# Septin-5 (SEPTIN5), Homo sapiens (entries 1 to 214 of 429)

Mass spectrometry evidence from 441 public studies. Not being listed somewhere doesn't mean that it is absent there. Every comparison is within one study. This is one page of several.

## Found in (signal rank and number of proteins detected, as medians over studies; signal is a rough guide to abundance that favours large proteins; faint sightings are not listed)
  perirhinal cortex [#130 of 4900 (1 study)]
  entorhinal cortex [#130 of 4800 (1 study)]
  dorsolateral prefrontal cortex [#110 of 2800 (1 study)]
  cerebral cortex [#150 of 4600 (6 studies, 78 to 450)]
  CA1 region of hippocampus [#160 of 5300 (1 study)]
  frontal cortex [#190 of 3500 (6 studies, 99 to 350)]
  temporal cortex [#230 of 4800 (2 studies, 210 to 240)]
  middle temporal gyrus [#210 of 3200 (1 study)]
  amygdala [#160 of 1700 (1 study)]
  brain [#250 of 3800 (7 studies, 110 to 720)]
  Purkinje cells [#240 of 3400 (1 study)]
  hippocampus [#280 of 4100 (4 studies, 190 to 340)]
  sensorimotor cortex [#260 of 3200 (1 study)]
  cerebellum [#290 of 3700 (5 studies, 78 to 460)]
  cortical plate [#250 of 2600 (1 study)]
  temporal lobe [#320 of 3800 (1 study)]
  occipital cortex [#350 of 3800 (1 study)]
  dentate gyrus [#400 of 4900 (1 study)]
  parietal cortex [#350 of 3700 (1 study)]
  substantia nigra [#390 of 3200 (4 studies, 240 to 550)]
  midbrain organoids [#460 of 4400 (2 studies, 370 to 540)]
  white matter [#360 of 2600 (5 studies, 140 to 500)]
  motor cortex [#400 of 3000 (1 study)]
  glioblastoma tumor [#430 of 3100 (1 study)]
  platelets [#430 of 3100 (7 studies, 180 to 1800)]
  iPSC-derived neurons [#670 of 6800 (4 studies, 330 to 4300)]
  neurons [#630 of 5800 (1 study)]
  blood platelets [#380 of 1900 (3 studies, 370 to 380)]
  cerebellar cortex [#290 of 1100 (2 studies, 200 to 380)]
  brain parenchyma [#210 of 570 (1 study)]
  olfactory bulb [#500 of 3000 (2 studies, 340 to 660)]
  iPSC-derived dopaminergic neurons [#850 of 8800 (1 study)]
  iPSC-derived astrocytes (Homo sapiens with JC polyomavirus) [#800 of 7600 (1 study)]
  COR-L24 cells [#850 of 8500 (1 study)]
  stratum corneum [#560 of 3500 (1 study)]
  medulloblastoma tumor [#910 of 8300 (1 study)]
  double-positive cells [#770 of 5800 (1 study)]
  cortical neurons [#500 of 2200 (1 study)]
  CD4+CCR6+ T cells [#810 of 5000 (1 study)]
  cortical organoids [#860 of 4900 (4 studies, 300 to 960)]
  articular chondrocytes [#1100 of 7200 (1 study)]
  iPSC-derived midbrain dopaminergic neurons [#1100 of 6800 (2 studies, 890 to 1200)]
  subplate [#370 of 830 (1 study)]
  cancer cell lines [#1100 of 7300 (1 study)]
  medulloblastoma [#1100 of 7700 (2 studies, 890 to 1400)]
  high-grade glioma [#760 of 3500 (2 studies, 740 to 790)]
  striatum [#380 of 840 (1 study)]
  organotypic epidermis [#1100 of 6700 (1 study)]
  blood neutrophils [#840 of 3800 (9 studies, middle half 640 to 1100)]
  brain organoids (Homo sapiens with Oropouche virus) [#990 of 5200 (1 study)]
  neutrophils [#780 of 3200 (3 studies, 690 to 810)]
  MAST109 cells [#1300 of 8700 (1 study)]
  cartilage chondrocytes [#780 of 3100 (1 study)]
  cerebellar white matter [#440 of 890 (1 study)]
  cerebral organoids [#1200 of 5700 (8 studies, middle half 940 to 1400)]
  pluripotent stem cell-derived neurons [#990 of 4100 (1 study)]
  KCNR cells [#1500 of 8700 (1 study)]
  spinal cord [#460 of 820 (1 study)]
  prefrontal cortex [#1100 of 5000 (2 studies, 180 to 2100)]
  differentiated neural progenitor cells [#1300 of 5900 (1 study)]
  cardiac organoids [#1300 of 5200 (2 studies, 970 to 1600)]
  meninges [#930 of 2800 (2 studies, 390 to 1500)]
  Mast97 cells [#1700 of 8700 (1 study)]
  brainstem [#1100 of 4000 (1 study)]
  medulla oblongata [#1000 of 2900 (1 study)]
  Merkel cell carcinoma xenograft tumor (Homo sapiens with Mus musculus) [#1900 of 11000 (1 study)]
  hippocampal graft (Homo sapiens with Mus musculus) [#1600 of 7600 (1 study)]
  patient-derived glioblastoma cells [#1200 of 4100 (1 study)]
  retinal pigment epithelium [#1700 of 7100 (1 study)]
  induced neurons [#1600 of 6200 (5 studies, 510 to 4300)]
  GSC456 glioblastoma stem cells [#1700 of 7000 (1 study)]
  iPSC-derived neural cells [#1800 of 8300 (1 study)]
  iPSC-derived neuronal cells [#1800 of 7600 (1 study)]
  low-density neutrophils [#1200 of 3200 (1 study)]
  glomerulus [#930 of 1900 (1 study)]
  H460 cells [#1800 of 6500 (1 study)]
  iPSC-derived cortical neurons [#1600 of 5500 (2 studies, 640 to 2600)]
  stem cell-derived cardiomyocyte aggregates [#1400 of 4000 (1 study)]
  thrombus [#930 of 1800 (2 studies, 540 to 1300)]
  telencephalic organoids [#1700 of 5900 (1 study)]
  HFFF-TERT fibroblasts (Homo sapiens with Human betaherpesvirus 5) [#1900 of 7000 (2 studies, 1600 to 2200)]
  frontal lobe [#1200 of 3000 (1 study)]
  K562 cells [#1800 of 5900 (20 studies, middle half 1300 to 2200)]
  HFFF2 cells (Homo sapiens with Human betaherpesvirus 5) [#1900 of 6800 (1 study)]
  glioblastoma cells [#1600 of 4700 (4 studies, 750 to 4200)]
  SH-SY5Y cells [#2100 of 7500 (12 studies, middle half 1600 to 2700)]
  K029A cells [#1900 of 6600 (1 study)]
  skin organoid epidermis [#2000 of 7100 (1 study)]
  right atrium [#1800 of 5200 (2 studies, 1500 to 2100)]
  iPSC-derived retinal pigment epithelium [#2200 of 7600 (1 study)]
  neural progenitor cells [#1900 of 5700 (3 studies, 930 to 3900)]
  cardiac fibroblasts [#1600 of 3900 (1 study)]
  synovial membrane [#2200 of 7000 (1 study)]
  SK-N-BE(2) cells [#2100 of 6600 (2 studies, 1900 to 2300)]
  MRC-5 cells (Homo sapiens with Simian adenovirus Y25 with Severe acute respiratory syndrome coronavirus 2) [#2000 of 5900 (1 study)]
  head and neck squamous cell carcinoma tumor [#2600 of 9200 (1 study)]
  peripheral blood mononuclear cells [#2100 of 6300 (3 studies, 1700 to 3200)]
  skin [#1600 of 3400 (7 studies, 1200 to 2000)]
  olfactory neuroepithelial cells [#1500 of 2900 (1 study)]
  pancreatic neuroendocrine neoplasm [#2300 of 7000 (1 study)]
  colon [#1600 of 3300 (2 studies, 970 to 2200)]
  NB1 cells [#2500 of 8300 (2 studies, 1200 to 3800)]
  paraganglioma [#1700 of 3500 (1 study)]
  neuroepithelial stem cells [#1600 of 3200 (1 study)]
  Ishikawa cells [#2400 of 6800 (1 study)]
  MKL-1 cells (Homo sapiens with Merkel cell polyomavirus) [#1800 of 3900 (1 study)]
  iPSC-derived cardiomyocytes [#2000 of 4600 (6 studies, 1500 to 7100)]
  pheochromocytoma cells [#1700 of 3600 (1 study)]
  MCF7 and T47D cells [#2500 of 7400 (1 study)]
  ventricular zone [#1500 of 2600 (1 study)]
  CD34+ hematopoietic stem/progenitor cells [#2400 of 7000 (1 study)]
  TT cells [#2600 of 8100 (1 study)]
  SaOS-2 cells [#2500 of 7000 (1 study)]
  myotubes [#2000 of 4800 (1 study)]
  epidermis of skin equivalent [#1800 of 3700 (1 study)]
  MRC-5 cells [#2300 of 5900 (1 study)]
  adrenal gland [#2200 of 5600 (2 studies, 1400 to 3000)]
  sputum [#1500 of 2600 (1 study)]
  sperm [#2100 of 5000 (4 studies, 1300 to 3800)]
  KYSE-270 cells [#2800 of 8300 (1 study)]
  fibroblasts (Homo sapiens with human cytomegalovirus) [#2500 of 6600 (1 study)]
  bone marrow mesenchymal stromal cells [#2400 of 5800 (1 study)]
  U2OS cells [#2500 of 6400 (15 studies, middle half 2100 to 3400)]
  SK-N-BE(2) cells (Homo sapiens with Human alphaherpesvirus 3) [#2400 of 5600 (1 study)]
  prostate cancer cells [#3100 of 9600 (1 study)]
  kidney organoids [#1900 of 3400 (1 study)]
  pancreatic tumor [#2800 of 7600 (1 study)]
  TIG-3 cells [#2600 of 6700 (1 study)]
  iPSC-derived cardioids [#2200 of 4600 (1 study)]
  left ventricle [#2600 of 6200 (3 studies, 2100 to 3200)]
  esophagus [#2200 of 4700 (2 studies, 2200 to 2300)]
  interventricular septum [#2400 of 5400 (1 study)]
  Jurkat cells [#2800 of 7200 (6 studies, 1400 to 5200)]
  PeTa cells [#2000 of 3700 (1 study)]
  blood [#1900 of 3400 (1 study)]
  differentiated neurons [#1900 of 3200 (1 study)]
  pelvis bone marrow [#2500 of 5500 (1 study)]
  astrocytes [#2500 of 5600 (1 study)]
  lentoid bodies [#3200 of 8700 (1 study)]
  astrocytes (Homo sapiens with Human immunodeficiency virus 1 with Severe acute respiratory syndrome coronavirus 2) [#2500 of 5600 (1 study)]
  THP-1 macrophages (Homo sapiens with Vaccinia virus) [#2900 of 7200 (1 study)]
  HMy2.C1R cells [#3000 of 7700 (1 study)]
  diffuse intrinsic pontine glioma cells [#1800 of 2600 (1 study)]
  T47D cells [#2500 of 5300 (2 studies, 2100 to 3000)]
  22Rv1 cells [#2800 of 6700 (3 studies, 2300 to 3500)]
  carotid atherosclerotic plaque [#2300 of 4400 (1 study)]
  MEL202 R625G-DEG cells [#3100 of 7900 (1 study)]
  HEL cells [#2600 of 5500 (1 study)]
  peripheral blood leukemia cells [#2700 of 5800 (1 study)]
  skin tumor [#2800 of 6500 (1 study)]
  heart left ventricle [#2900 of 6800 (2 studies, 2900 to 3000)]
  THP-1 macrophages [#3000 of 7100 (1 study)]
  pancreatic stroma [#2600 of 5300 (1 study)]
  colorectal tumor [#3600 of 10000 (1 study)]
  Ewing sarcoma xenograft tumors (Homo sapiens with Mus musculus) [#2700 of 5600 (1 study)]
  left atrium [#2600 of 5300 (1 study)]
  femoral artery [#2200 of 3600 (1 study)]
  breast [#3000 of 6600 (2 studies, 2900 to 3000)]
  astrocytes (Homo sapiens with Severe acute respiratory syndrome coronavirus 2) [#2700 of 5600 (1 study)]
  mammary xenograft tumor (Homo sapiens with Mus musculus) [#3300 of 8100 (1 study)]
  SEM cells [#3300 of 8100 (1 study)]
  A-498 cells [#3200 of 7400 (1 study)]
  skull [#2700 of 5100 (1 study)]
  HFFF-TERT fibroblasts (Homo sapiens with human cytomegalovirus) [#3200 of 7300 (1 study)]
  liver [#3200 of 7000 (3 studies, 610 to 4000)]
  dental pulp stem cells [#2500 of 4400 (1 study)]
  choroid plexus organoids [#3000 of 6300 (1 study)]
  muscle-tendon tissue [#2100 of 3000 (1 study)]
  vertebra [#2900 of 5700 (1 study)]
  LNCaP AI cells [#3100 of 6700 (1 study)]
  mesenchymal stem cells [#3300 of 7500 (1 study)]
  lung tumor [#2900 of 5700 (2 studies, 2500 to 3300)]
  pancreatic islets [#3200 of 6900 (1 study)]
  NCI-H660 cells [#3800 of 9500 (1 study)]
  vertebra bone marrow [#2900 of 5400 (1 study)]
  NBL-S cells [#2400 of 3900 (1 study)]
  skull bone marrow [#2600 of 4300 (1 study)]
  SK-N-SH cells (Homo sapiens with Severe acute respiratory syndrome coronavirus 2) [#2700 of 4600 (1 study)]
  embryoid bodies [#2700 of 4700 (1 study)]
  LGG275 astrocytoma cells [#2900 of 5300 (1 study)]
  teratoma [#2300 of 3400 (1 study)]
  MCF-7 cells [#2800 of 5000 (7 studies, 2300 to 4700)]
  GAMG cells [#3300 of 7000 (2 studies, 2500 to 4200)]
  pelvis [#3000 of 5400 (1 study)]
  dermal fibroblasts [#2900 of 5000 (3 studies, 1400 to 3000)]
  mesangial cells [#3400 of 6800 (1 study)]
  bronchial epithelial cells [#3000 of 5500 (1 study)]
  EBC-1 cells [#3400 of 7100 (1 study)]
  tumor [#3200 of 6200 (1 study)]
  BE(2)-C cells [#3500 of 7400 (1 study)]
  embryonic stem cells [#3700 of 8100 (2 studies, 3600 to 3800)]
  THP-1 cells [#3200 of 6100 (6 studies, 1200 to 4100)]
  melanoma [#3200 of 6100 (2 studies, 2700 to 3700)]
  WaGa cells (Homo sapiens with Merkel cell polyomavirus) [#2700 of 4200 (1 study)]
  BT-549 cells [#3500 of 7200 (2 studies, 3400 to 3600)]
  LNCaP cells [#3300 of 6400 (4 studies, 1600 to 3500)]
  thoracic aorta [#3400 of 6800 (1 study)]
  VCaP cells [#3300 of 6300 (2 studies, 3100 to 3500)]
  pancreas [#3100 of 5500 (2 studies, 2200 to 3900)]
  D283 Med cells [#4100 of 9600 (1 study)]
  A673 cells [#3300 of 5900 (2 studies, 2900 to 3600)]
  bone marrow plasma cells [#3300 of 5900 (1 study)]
  HFFF2 cells [#3500 of 6700 (1 study)]
  myocardium [#3300 of 6000 (1 study)]
  bronchial epithelial cells (Homo sapiens with Severe acute respiratory syndrome-related coronavirus) [#3200 of 5400 (1 study)]
  A549 cells (Homo sapiens with Influenza A virus) [#4000 of 8600 (1 study)]
  ERα-CALUX cells [#3000 of 4700 (1 study)]
  exocrine pancreas parenchyma [#3300 of 5900 (1 study)]
  right atrial appendage [#2700 of 3900 (1 study)]
  PC-3 cells [#3700 of 7200 (4 studies, 3600 to 4200)]
  breast tumor [#2800 of 4100 (1 study)]
  occipital artery [#2900 of 4200 (1 study)]
  mammary epithelial and breast cancer cell lines [#2900 of 4300 (1 study)]
  testis [#3400 of 5700 (1 study)]